Sesn1 Sestrin-1 in Mus musculus

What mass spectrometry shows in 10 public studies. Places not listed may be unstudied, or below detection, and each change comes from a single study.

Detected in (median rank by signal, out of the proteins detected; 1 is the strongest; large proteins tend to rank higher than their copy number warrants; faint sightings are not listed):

lens fiber cells — #960 of 2300 (1 study)
right atrium — #3500 of 5500 (1 study)
embryonic stem cells — #4500 of 7200 (1 study)
MIN6 cells — #5400 of 8300 (1 study)
striatum — #6100 of 8800 (1 study)

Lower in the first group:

mouse embryonic fibroblasts and early iPSC colonies during reprogramming with Yamanaka factors; CYLD-deficient vs wild-type, day 3 of reprogramming: 1.6x (n=3)
hearts of mice; AAV wild-type Rbm20 vs PBS, in wild-type mice: 1.4x (n=4)
immortalized adult-derived mouse microglial (IMG) cells; LPS (24 h) vs untreated, in wild type cells: 1.7x (n=3)
immortalized adult-derived mouse microglial (IMG) cells; LPS (24 h) vs untreated, in Kdm5b knockout cells: 1.9x (n=3)
RAW264.7-Dox-Cas9 mouse macrophage cells with Cas9 induced by doxycycline; LPS vs untreated, in ROSA control knockout cells: 1.6x (n=3)

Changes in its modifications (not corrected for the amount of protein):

T320 phosphorylation (P58006): mouse 3T3-L1 adipocytes differentiated in culture; chronic insulin vs untreated, both insulin-stimulated: 2.7x lower (n=4)